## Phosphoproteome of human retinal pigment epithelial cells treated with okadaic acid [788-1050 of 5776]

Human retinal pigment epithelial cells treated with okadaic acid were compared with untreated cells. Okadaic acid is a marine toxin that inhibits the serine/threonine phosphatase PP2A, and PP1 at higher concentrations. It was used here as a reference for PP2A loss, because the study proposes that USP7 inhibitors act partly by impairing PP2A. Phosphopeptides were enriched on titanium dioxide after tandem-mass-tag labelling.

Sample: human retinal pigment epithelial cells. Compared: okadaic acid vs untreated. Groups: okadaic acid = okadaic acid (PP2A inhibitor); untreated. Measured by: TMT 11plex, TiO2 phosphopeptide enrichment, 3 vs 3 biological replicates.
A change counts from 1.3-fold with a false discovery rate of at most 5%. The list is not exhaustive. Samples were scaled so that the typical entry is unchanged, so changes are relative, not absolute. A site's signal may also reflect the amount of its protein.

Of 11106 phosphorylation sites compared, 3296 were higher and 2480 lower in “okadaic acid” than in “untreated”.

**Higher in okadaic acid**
• Ras-related protein Rab-7a (RAB7A S72) [P51149]	4.2x
• Synaptopodin (SYNPO S839) [Q8N3V7]	4.1x
• Protein CDV3 homolog (CDV3 S197) [Q9UKY7]	4.1x
• Leucine zipper protein 1 (LUZP1 S1042) [Q86V48]	4.1x
• Neuroblast differentiation-associated protein AHNAK (AHNAK S4995) [Q09666]	4.1x
• Stalled ribosome sensor GCN1 (GCN1 S786) [Q92616]	4.1x
• Ubiquitin carboxyl-terminal hydrolase 10 (USP10 T263) [Q14694]	4.1x
• Eukaryotic translation initiation factor 3 subunit A (EIF3A S1028) [Q14152]	4.1x
• Catenin delta-1 (CTNND1 S4) [O60716]	4.1x
• Lethal(3)malignant brain tumor-like protein 3 (L3MBTL3 S670) [Q96JM7]	4.1x
• Neuroblast differentiation-associated protein AHNAK (AHNAK T4564) [Q09666]	4.1x
• Anillin (ANLN S141) [Q9NQW6]	4.1x
• Reticulon-4 (RTN4 S111) [Q9NQC3]	4.1x
• Rho guanine nucleotide exchange factor 40 (ARHGEF40 S1513) [Q8TER5]	4.1x
• Small ribosomal subunit protein eS21 (RPS21 S18) [P63220]	4.1x
• RelA-associated inhibitor (PPP1R13L S187) [Q8WUF5]	4.1x
• Vimentin (VIM T20) [P08670]	4.1x
• Microtubule-associated protein 4 (MAP4 S797) [P27816]	4.1x
• Catenin delta-1 (CTNND1 S244) [O60716]	4x
• Small EDRK-rich factor 2 (SERF2 S41) [P84101]	4x
• Serine/threonine-protein kinase Chk1 (CHEK1 S280) [O14757]	4x
• Ataxin-2-like protein (ATXN2L S335) [Q8WWM7]	4x
• Ubiquitin carboxyl-terminal hydrolase 5 (USP5 S783) [P45974]	4x
• Tensin-3 (TNS3 S418) [Q68CZ2]	4x
• RB1-inducible coiled-coil protein 1 (RB1CC1 S1370) [Q8TDY2]	4x
• 28 kDa heat- and acid-stable phosphoprotein (PDAP1 S178) [Q13442]	4x
• Ubiquitin-associated protein 2 (UBAP2 S856) [Q5T6F2]	4x
• Src substrate cortactin (CTTN S426) [Q14247]	4x
• Thyroid hormone receptor-associated protein 3 (THRAP3 S240) [Q9Y2W1]	4x
• Cyclin-dependent kinase 9 (CDK9 S347) [P50750]	4x
• Microtubule-associated protein 1B (MAP1B T1898) [P46821]	4x
• Protein PML (PML S879) [P29590]	4x
• Ubiquitin-associated protein 2-like (UBAP2L S356) [Q14157]	4x
• YTH domain-containing family protein 1 (YTHDF1 S182) [Q9BYJ9]	4x
• Pre-mRNA-splicing factor ATP-dependent RNA helicase PRP16 (DHX38 S1194) [Q92620]	4x
• Heterogeneous nuclear ribonucleoprotein A1 (HNRNPA1/HNRNPA1L2 S95) [P09651]	4x
• Pericentriolar material 1 protein (PCM1 S1335) [Q15154]	4x
• Centrosomal protein of 170 kDa (CEP170 S1362) [Q5SW79]	4x
• Nuclear cap-binding protein subunit 3 (NCBP3 S446) [Q53F19]	4x
• Alpha-endosulfine (ENSA S43) [O43768]	4x
• Coatomer subunit delta (ARCN1 S259) [P48444]	4x
• Microtubule-associated protein 4 (MAP4 S801) [P27816]	4x
• Protein transport protein Sec16A (SEC16A S2037) [O15027]	3.9x
• RNA-binding protein 7 (RBM7 S155) [Q9Y580]	3.9x
• Liprin-alpha-1 (PPFIA1 S668) [Q13136]	3.9x
• Protein PRRC2A (PRRC2A S160) [P48634]	3.9x
• Ras-associated and pleckstrin homology domains-containing protein 1 (RAPH1 S1054) [Q70E73]	3.9x
• Spectrin alpha chain, non-erythrocytic 1 (SPTAN1 S1476) [Q13813]	3.9x
• Drebrin-like protein (DBNL S274) [Q9UJU6]	3.9x
• Microtubule-associated protein 1B (MAP1B S1899) [P46821]	3.9x
• Synemin (SYNM T598) [O15061]	3.9x
• Protein AHNAK2 (AHNAK2 S1858) [Q8IVF2]	3.9x
• Protein bicaudal D homolog 2 (BICD2 S102) [Q8TD16]	3.9x
• Calpastatin (CAST S311) [P20810]	3.9x
• Microtubule-associated protein 1B (MAP1B S1772) [P46821]	3.9x
• FMR1-interacting protein NUFIP2 (NUFIP2 S107) [Q7Z417]	3.9x
• Rho GDP-dissociation inhibitor 1 (ARHGDIA S47) [P52565]	3.9x
• WD repeat and FYVE domain-containing protein 3 (WDFY3 S2295) [Q8IZQ1]	3.9x
• Nucleolar and coiled-body phosphoprotein 1 (NOLC1 S688) [Q14978]	3.9x
• SH3 domain-containing kinase-binding protein 1 (SH3KBP1 S436) [Q96B97]	3.9x
• Rho guanine nucleotide exchange factor 2 (ARHGEF2 S143) [Q92974]	3.9x
• Syntenin-1 (SDCBP S6) [O00560]	3.9x
• Transcription factor Jun (JUN S63) [P05412]	3.9x
• PHD finger protein 23 (PHF23 S124) [Q9BUL5]	3.9x
• Ubiquitin-associated protein 2-like (UBAP2L S360) [Q14157]	3.9x
• Nuclear cap-binding protein subunit 3 (NCBP3 S444) [Q53F19]	3.9x
• Synergin gamma (SYNRG T1100) [Q9UMZ2]	3.9x
• Phosphatidylinositol-3,5-bisphosphate 3-phosphatase MTMR6 (MTMR6 S611) [Q9Y217]	3.9x
• Ubiquitin-associated protein 2 (UBAP2 S473) [Q5T6F2]	3.9x
• Solute carrier family 12 member 4 (SLC12A4 S964) [Q9UP95]	3.9x
• 26S proteasome non-ATPase regulatory subunit 11 (PSMD11 S14) [O00231]	3.8x
• Mini-chromosome maintenance complex-binding protein (MCMBP S218) [Q9BTE3]	3.8x
• ATP-dependent RNA helicase DDX3X (DDX3X S2) [O00571]	3.8x
• Heterogeneous nuclear ribonucleoprotein M (HNRNPM S481) [P52272]	3.8x
• Matrin-3 (MATR3 S109) [P43243]	3.8x
• RAF proto-oncogene serine/threonine-protein kinase (RAF1 S29) [P04049]	3.8x
• Peptidyl-prolyl cis-trans isomerase FKBP4 (FKBP4 T436) [Q02790]	3.8x
• Neuroblast differentiation-associated protein AHNAK (AHNAK S3326) [Q09666]	3.8x
• E3 ubiquitin-protein ligase HECTD1 (HECTD1 S1567) [Q9ULT8]	3.8x
• Neuroblast differentiation-associated protein AHNAK (AHNAK S5099) [Q09666]	3.8x
• Melanophilin (MLPH S226) [Q9BV36]	3.8x
• RNA-binding protein 10 (RBM10 S687) [P98175]	3.8x
• Pericentriolar material 1 protein (PCM1 S372) [Q15154]	3.8x
• Signal recognition particle subunit SRP54 (SRP54 S18) [P61011]	3.8x
• Vimentin (VIM S10) [P08670]	3.8x
• Heat shock protein beta-8 (HSPB8 S24) [Q9UJY1]	3.8x
• Neuroblast differentiation-associated protein AHNAK (AHNAK S5261) [Q09666]	3.8x
• MAP7 domain-containing protein 1 (MAP7D1 S452) [Q3KQU3]	3.8x
• CLIP-associating protein 2 (CLASP2 S596) [O75122]	3.8x
• Eukaryotic translation initiation factor 2 subunit 2 (EIF2S2 T111) [P20042]	3.8x
• Methylosome subunit pICln (CLNS1A S210) [P54105]	3.8x
• TP53-binding protein 1 (TP53BP1 S1618) [Q12888]	3.8x
• Raftlin (RFTN1 S555) [Q14699]	3.8x
• Serine/threonine-protein kinase 4 (STK4 T340) [Q13043]	3.8x
• Protein ITPRID2 (ITPRID2 S794) [P28290]	3.8x
• Splicing factor, proline- and glutamine-rich (SFPQ S283) [P23246]	3.8x
• 5'-AMP-activated protein kinase catalytic subunit alpha-1 (PRKAA1 S486) [Q13131]	3.8x
• Eukaryotic translation initiation factor 4B (EIF4B S219) [P23588]	3.7x
• Microtubule-associated protein 1A (MAP1A S1626) [P78559]	3.7x
• High mobility group protein HMG-I/HMG-Y (HMGA1 T21) [P17096]	3.7x
• Protein furry homolog-like (FRYL S1939) [O94915]	3.7x
• Caldesmon (CALD1 S58) [Q05682]	3.7x
• Vimentin (VIM S29) [P08670]	3.7x
• Chromatin assembly factor 1 subunit A (CHAF1A S803) [Q13111]	3.7x
• Vimentin (VIM S22) [P08670]	3.7x
• Rap guanine nucleotide exchange factor 2 (RAPGEF2 S1316) [Q9Y4G8]	3.7x
• Biogenesis of lysosome-related organelles complex 1 subunit 4 (BLOC1S4 T165) [Q9NUP1]	3.7x
• Jupiter microtubule associated homolog 1 (JPT1 S92) [Q9UK76]	3.7x
• Prelamin-A/C (LMNA S628) [P02545]	3.7x
• Pre-mRNA-splicing factor ATP-dependent RNA helicase PRP16 (DHX38 S1198) [Q92620]	3.7x
• C-type mannose receptor 2 (MRC2 S1457) [Q9UBG0]	3.7x
• Multiple myeloma tumor-associated protein 2 (MMTAG2 S155) [Q9BU76]	3.7x
• LIM domain only protein 7 (LMO7 S1189) [Q8WWI1]	3.7x
• Elongator complex protein 4 (ELP4 T39) [Q96EB1]	3.7x
• Neuroblast differentiation-associated protein AHNAK (AHNAK S4803) [Q09666]	3.7x
• Ubiquitin-associated protein 2-like (UBAP2L S852) [Q14157]	3.7x
• Proteasome subunit alpha type-1 (PSMA1 S110) [P25786]	3.7x
• Golgi resident protein GCP60 (ACBD3 S316) [Q9H3P7]	3.7x
• Dynamin-2 (DNM2 S644) [P50570]	3.7x
• Protein phosphatase 1 regulatory subunit 12A (PPP1R12A S886) [O14974]	3.7x
• DCN1-like protein 5 (DCUN1D5 S41) [Q9BTE7]	3.7x
• Rho GTPase-activating protein 22 (ARHGAP22 S437) [Q7Z5H3]	3.7x
• Spartin (SPART S58) [Q8N0X7]	3.7x
• Eukaryotic translation initiation factor 3 subunit A (EIF3A T898) [Q14152]	3.7x
• Microtubule-associated protein 4 (MAP4 S295) [P27816]	3.7x
• Anillin (ANLN S485) [Q9NQW6]	3.7x
• Microtubule-associated protein 1B (MAP1B S1956) [P46821]	3.7x
• Girdin (CCDC88A S1417) [Q3V6T2]	3.6x
• Keratin, type II cytoskeletal 8 (KRT8 S478) [P05787]	3.6x
• Tight junction protein 1 (TJP1 T1281) [Q07157]	3.6x
• Nucleosome assembly protein 1-like 1 (NAP1L1 S69) [P55209]	3.6x

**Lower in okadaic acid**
• Leucyl-cystinyl aminopeptidase (LNPEP S80) [Q9UIQ6]	1.8x
• Suppressor of fused homolog (SUFU S346) [Q9UMX1]	1.8x
• AF4/FMR2 family member 4 (AFF4 S549) [Q9UHB7]	1.8x
• Zinc finger CCCH domain-containing protein 13 (ZC3H13 S1208) [Q5T200]	1.8x
• Histone H1.4 (H1-4 S187) [P10412]	1.8x
• PHD and RING finger domain-containing protein 1 (PHRF1 S867) [Q9P1Y6]	1.8x
• YEATS domain-containing protein 2 (YEATS2 S372) [Q9ULM3]	1.8x
• Putative RNA-binding protein 15B (RBM15B S10) [Q8NDT2]	1.7x
• RNA polymerase-associated protein CTR9 homolog (CTR9 S1085) [Q6PD62]	1.7x
• Microtubule-associated protein 1B (MAP1B T837) [P46821]	1.7x
• FERM domain-containing protein 6 (FRMD6 S544) [Q96NE9]	1.7x
• Reticulophagy regulator 3 (RETREG3 S320) [Q86VR2]	1.7x
• Probable ribonuclease ZC3H12C (ZC3H12C/ZC3H12B S491) [Q9C0D7]	1.7x
• Cytospin-A (SPECC1L S384 and/or S385) [Q69YQ0]	1.7x
• 28S rRNA (cytosine(4447)-C(5))-methyltransferase (NOP2 S812) [P46087]	1.7x
• A-kinase anchor protein 8 (AKAP8 S328) [O43823]	1.7x
• Chromosome alignment-maintaining phosphoprotein 1 (CHAMP1 S675) [Q96JM3]	1.7x
• DNA topoisomerase 2-alpha (TOP2A S1106) [P11388]	1.7x
• COP9 signalosome complex subunit 8 (COPS8 S175) [Q99627]	1.7x
• ATP-dependent RNA helicase DDX24 (DDX24 S287) [Q9GZR7]	1.7x
• E3 ubiquitin-protein ligase RNF13 (RNF13 T380) [O43567]	1.7x
• LEM domain-containing protein 2 (LEMD2 S499) [Q8NC56]	1.7x
• Replication factor C subunit 1 (RFC1 S366) [P35251]	1.7x
• Ankyrin repeat and SAM domain-containing protein 1A (ANKS1A S661) [Q92625]	1.7x
• Mitogen-activated protein kinase kinase kinase kinase 4 (MAP4K4 S631) [O95819]	1.7x
• Vang-like protein 2 (VANGL2/VANGL1 S517 and/or S520) [Q9ULK5]	1.7x
• Serine/arginine repetitive matrix protein 1 (SRRM1 S752) [Q8IYB3]	1.7x
• Rab11 family-interacting protein 5 (RAB11FIP5 S357) [Q9BXF6]	1.7x
• Microtubule-associated protein 1B (MAP1B S832) [P46821]	1.7x
• Microtubule-associated protein 1B (MAP1B S828) [P46821]	1.7x
• Nucleophosmin (NPM1 S254) [P06748]	1.7x
• Bcl-2-associated transcription factor 1 (BCLAF1 S397) [Q9NYF8]	1.7x
• Eukaryotic translation initiation factor 4 gamma 1 (EIF4G1 S1238) [Q04637]	1.7x
• Centrosomal protein of 170 kDa (CEP170 S785) [Q5SW79]	1.7x
• Ciliary rootlet coiled-coil protein 2 (CROCC2 T886 and/or S888 and/or T890) [H7BZ55]	1.7x
• Microtubule-associated protein 1B (MAP1B T851) [P46821]	1.7x
• Rho GTPase-activating protein 7 (DLC1 S856) [Q96QB1]	1.7x
• AP-3 complex subunit delta-1 (AP3D1 S636) [O14617]	1.7x
• Serine/arginine repetitive matrix protein 2 (SRRM2 S1562) [Q9UQ35]	1.7x
• Centrosomal protein CCDC61 (CCDC61 S381) [Q9Y6R9]	1.7x
• WD repeat-containing protein 62 (WDR62 S1228) [O43379]	1.7x
• C-Jun-amino-terminal kinase-interacting protein 4 (SPAG9 S251) [O60271]	1.7x
• Neuroblast differentiation-associated protein AHNAK (AHNAK S4903) [Q09666]	1.7x
• Calcium/calmodulin-dependent protein kinase type IV (CAMK4 S360) [Q16566]	1.7x
• Sortilin (SORT1 S825) [Q99523]	1.7x
• Caspase activity and apoptosis inhibitor 1 (CAAP1 S89) [Q9H8G2]	1.7x
• Eukaryotic translation initiation factor 4 gamma 3 (EIF4G3 S232) [O43432]	1.7x
• Tyrosine-protein phosphatase non-receptor type substrate 1 (SIRPA S407) [P78324]	1.7x
• Small ribosomal subunit protein eS6 (RPS6 S246) [P62753]	1.7x
• Transcription factor Gibbin (AHDC1 S1476) [Q5TGY3]	1.7x
• Ankyrin repeat domain-containing protein 26 (ANKRD26 S631) [Q9UPS8]	1.7x
• Chromosome transmission fidelity protein 18 homolog (CHTF18 S871) [Q8WVB6]	1.7x
• Zinc finger protein AEBP2 (AEBP2 S371) [Q6ZN18]	1.7x
• Serine/threonine-protein kinase PRP4 homolog (PRP4K S257) [Q13523]	1.7x
• Tensin-1 (TNS1 S1040) [Q9HBL0]	1.7x
• Tight junction protein 2 (TJP2 S292 and/or S294 and/or S296) [Q9UDY2]	1.7x
• RNA exonuclease 1 homolog (REXO1 S422) [Q8N1G1]	1.7x
• Rho GTPase-activating protein 29 (ARHGAP29 S1029) [Q52LW3]	1.7x
• Uncharacterized protein KIAA0930 (KIAA0930 S353) [Q6ICG6]	1.7x
• Phosphatidylserine synthase 1 (PTDSS1 S454) [P48651]	1.7x
• Eukaryotic translation initiation factor 4E transporter (EIF4ENIF1 S77) [Q9NRA8]	1.7x
• Putative Polycomb group protein ASXL2 (ASXL2 S156) [Q76L83]	1.7x
• Microtubule-associated protein 1B (MAP1B S831) [P46821]	1.7x
• Spliceosome associated factor 3, U4/U6 recycling protein (SART3 S10) [Q15020]	1.7x
• Splicing factor 3B subunit 2 (SF3B2 T311) [Q13435]	1.7x
• Neuron navigator 1 (NAV1 S296) [Q8NEY1]	1.7x
• Kinesin-like protein KIF1C (KIF1C S674 and/or S676) [O43896]	1.7x
• B-cell CLL/lymphoma 7 protein family member C (BCL7C S122) [Q8WUZ0]	1.7x
• Mediator of RNA polymerase II transcription subunit 1 (MED1 S1449) [Q15648]	1.7x
• Uncharacterized protein KIAA1671 (KIAA1671 S404) [Q9BY89]	1.7x
• E3 ubiquitin-protein ligase RNF6 (RNF6 S311) [Q9Y252]	1.7x
• Microfibrillar-associated protein 1 (MFAP1 S116) [P55081]	1.7x
• SH2/SH3 adapter protein NCK1 (NCK1 S89) [P16333]	1.7x
• CD2-associated protein (CD2AP T512) [Q9Y5K6]	1.7x
• RAD51-associated protein 1 (RAD51AP1 S241) [Q96B01]	1.7x
• Nucleolar transcription factor 1 (UBTF S389) [P17480]	1.7x
• Ubiquitin carboxyl-terminal hydrolase 24 (USP24 S1141) [Q9UPU5]	1.7x
• A-kinase anchor protein 12 (AKAP12 S627) [Q02952]	1.7x
• Protein IWS1 homolog (IWS1 S235 and/or S237) [Q96ST2]	1.7x
• Cyclin-dependent kinase 12 (CDK12 S265) [Q9NYV4]	1.7x
• OTU domain-containing protein 7B (OTUD7B S467) [Q6GQQ9]	1.7x
• Serine/arginine repetitive matrix protein 2 (SRRM2 S1444) [Q9UQ35]	1.7x
• Inverted formin-2 (INF2 T1179) [Q27J81]	1.7x
• Histone-lysine N-methyltransferase SUV39H2 (SUV39H2 S388) [Q9H5I1]	1.7x
• ATPase family AAA domain-containing protein 2 (ATAD2 S41) [Q6PL18]	1.7x
• N-alpha-acetyltransferase 10 (NAA10 S186) [P41227]	1.7x
• Zinc finger protein 106 (ZNF106 T640) [Q9H2Y7]	1.7x
• Leucine-rich repeat flightless-interacting protein 2 (LRRFIP2 S328) [Q9Y608]	1.7x
• Small ribosomal subunit protein eS6 (RPS6 S247) [P62753]	1.7x
• Chromosome alignment-maintaining phosphoprotein 1 (CHAMP1 S297) [Q96JM3]	1.7x
• Rho guanine nucleotide exchange factor 26 (ARHGEF26 S392) [Q96DR7]	1.7x
• PABIR family member 2 (PABIR2 S50) [Q7Z309]	1.7x
• Putative endoplasmin-like protein (HSP90B2P T243 and/or S246) [Q58FF3]	1.7x
• La-related protein 1 (LARP1 S847) [Q6PKG0]	1.7x
• Translation initiation factor eIF2B subunit epsilon (EIF2B5 S544) [Q13144]	1.7x
• Alpha-parvin (PARVA S19) [Q9NVD7]	1.7x
• Dynactin subunit 2 (DCTN2 S70) [Q13561]	1.7x
• Centrosomal protein of 57 kDa (CEP57 S53) [Q86XR8]	1.7x
• Microtubule-associated protein 1B (MAP1B S1396) [P46821]	1.7x
• Ankycorbin (RAI14 S286) [Q9P0K7]	1.7x
• Survival motor neuron protein (SMN1 S28) [Q16637]	1.7x
• Transcription factor Dp-1 (TFDP1 S23) [Q14186]	1.7x
• 26S proteasome non-ATPase regulatory subunit 2 (PSMD2 S363) [Q13200]	1.7x
• LIM and calponin homology domains-containing protein 1 (LIMCH1 S718) [Q9UPQ0]	1.7x
• TRAF2 and NCK-interacting protein kinase (TNIK S541) [Q9UKE5]	1.7x
• Angiomotin-like protein 2 (AMOTL2 S540) [Q9Y2J4]	1.7x
• Zinc finger CCCH domain-containing protein 18 (ZC3H18 S74) [Q86VM9]	1.7x
• WD repeat-containing protein 44 (WDR44 S27) [Q5JSH3]	1.7x
• Protein PML (PML S36) [P29590]	1.7x
• Band 4.1-like protein 1 (EPB41L1 S86) [Q9H4G0]	1.7x
• Unconventional myosin-XVIIIa (MYO18A S2002) [Q92614]	1.7x
• Scaffold attachment factor B2 (SAFB2 S603) [Q14151]	1.7x
• RNA-binding protein 34 (RBM34 S28) [P42696]	1.7x
• Matrin-3 (MATR3 S604) [P43243]	1.7x
• Serine/threonine-protein kinase ULK1 (ULK1 S469) [O75385]	1.7x
• Lamin-B1 (LMNB1/LMNB2 S391) [P20700]	1.7x
• PH-interacting protein (PHIP S1783) [Q8WWQ0]	1.7x
• DNA replication licensing factor MCM3 (MCM3 S672) [P25205]	1.7x
• Cytokine-like nuclear factor N-PAC (GLYR1 S151) [Q49A26]	1.7x
• Protein SCAF11 (SCAF11 S338) [Q99590]	1.7x
• Rho guanine nucleotide exchange factor 17 (ARHGEF17 S735) [Q96PE2]	1.7x
• LIM domain only protein 7 (LMO7 S249) [Q8WWI1]	1.7x
• Plectin (PLEC S4622) [Q15149]	1.7x
• Cell division control protein 6 homolog (CDC6 S54) [Q99741]	1.7x
• Zinc finger CCCH domain-containing protein 18 (ZC3H18 S852) [Q86VM9]	1.7x
• Tyrosine-protein phosphatase non-receptor type 3 (PTPN3 S425) [P26045]	1.7x
• ORC ubiquitin ligase 1 (OBI1 S210) [Q5W0B1]	1.7x
• General transcription factor IIF subunit 1 (GTF2F1 T331) [P35269]	1.7x
• Probable E3 ubiquitin-protein ligase HERC1 (HERC1 S4857) [Q15751]	1.7x
• Leucine-rich repeat flightless-interacting protein 1 (LRRFIP1 S68) [Q32MZ4]	1.7x
• PHD and RING finger domain-containing protein 1 (PHRF1 S1124) [Q9P1Y6]	1.7x
• Protein phosphatase Slingshot homolog 1 (SSH1 S937) [Q8WYL5]	1.7x